## dhs-24 (DeHydrogenases, Short chain) in Caenorhabditis elegans [Q9U1Y6]

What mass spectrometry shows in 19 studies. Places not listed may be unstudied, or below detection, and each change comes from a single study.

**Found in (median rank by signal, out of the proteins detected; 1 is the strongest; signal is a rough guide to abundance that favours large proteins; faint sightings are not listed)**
* gonad — #1100 of 2500 (1 study)
* intestine — #1100 of 2100 (1 study)
* whole animal — #2000 of 5000 (3 studies, 1100 to 2100)
* whole body — #2000 of 5100 (4 studies, 1500 to 3000)
* whole organism — #2000 of 4100 (4 studies, 1400 to 2400)
* young adult — #2500 of 5200 (2 studies, 1400 to 3700)
* larva — #2100 of 3300 (1 study)

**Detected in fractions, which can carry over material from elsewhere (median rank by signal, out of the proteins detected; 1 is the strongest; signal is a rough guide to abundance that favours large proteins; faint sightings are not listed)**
* whole animal, insoluble fraction — #790 of 3900 (1 study)
* whole animal, polysomes — #820 of 2900 (1 study)

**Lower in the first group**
* UV-B (60 mJ/cm2, 6 h) vs mock treatment [whole L1 larvae of Caenorhabditis elegans (wild type N2)]: 1.7× (n=5)
* UV-B (60 mJ/cm2, 6 h) vs mock treatment [whole L1 larvae of Caenorhabditis elegans lin-52(n771) mutants]: 1.7× (n=5)
* day 6 vs day 0, wild type [insoluble protein aggregates from Caenorhabditis elegans]: 2.2× (n=3)
* day 5 vs day 1 of adulthood, wild type [whole adult C. elegans worms]: 2.3× (n=4)
* day 15 vs day 1 of adulthood, wild type [whole adult C. elegans worms]: 2.3× (n=4)
* adult day 12 vs adult day 2, both control RNAi [whole adult Caenorhabditis elegans worms fed E. coli HT115]: 1.6× (n=5)

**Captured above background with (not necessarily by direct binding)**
* TurboID::PRG-1 pull-down vs TurboID::PIE-1 3'UTR control [TurboID proximity-labelling pull-downs from adult Caenorhabditis elegans]: 2.7× (n=3)
* ENDU-2::EGFP pull-down vs control pull-down [anti-GFP immunoprecipitates from Caenorhabditis elegans animals]: quantified only in ENDU-2 IP (n=2)